**Histidylalanine**

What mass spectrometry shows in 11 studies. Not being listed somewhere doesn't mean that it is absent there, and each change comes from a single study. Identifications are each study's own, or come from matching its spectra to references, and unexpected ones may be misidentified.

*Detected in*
• cecal contents (Mus musculus); 3 studies
• blood plasma (Homo sapiens); 2 studies
• colon contents (Mus musculus); 2 studies
• blood serum (Homo sapiens); 1 study
• liver (Homo sapiens); 1 study
• feces (Homo sapiens); 1 study
• fallopian tube epithelial cells (Homo sapiens); 1 study
• ovarian cancer cells (Homo sapiens); 1 study
• cecal contents (Mus musculus with Clostridioides difficile); 1 study
• feces (Mus musculus); 1 study
• cecum (Mus musculus with Escherichia coli); 1 study
• cecum (Mus musculus); 1 study
• proximal small intestine contents (Mus musculus); 1 study
• mid small intestine contents (Mus musculus); 1 study
• distal small intestine contents (Mus musculus); 1 study

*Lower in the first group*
• restraint stress (collected immediately) vs naive — caecal contents of adult male conventional C57BL/6J mice — 10-fold (n=7)
• amoxicillin vs vehicle — luminal contents of the cecum of C57BL/6 mice — 4.2-fold (n=6)
• amoxicillin vs vehicle — luminal contents of the distal small intestine of C57BL/6 mice — 2.4-fold (n=6)